Title: AGC kinase (TGGT1_226030) in Toxoplasma gondii

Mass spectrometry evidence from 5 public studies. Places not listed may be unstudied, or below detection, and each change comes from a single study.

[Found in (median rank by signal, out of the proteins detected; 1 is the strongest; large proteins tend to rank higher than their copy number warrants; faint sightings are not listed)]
• tachyzoites; no. 440 of 4400 (3 studies, 350 to 440)
• cultured cells; no. 540 of 2600 (1 study)

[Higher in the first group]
• Toxoplasma gondii infection vs uninfected — cultured human cells — quantified only in infected (n=6)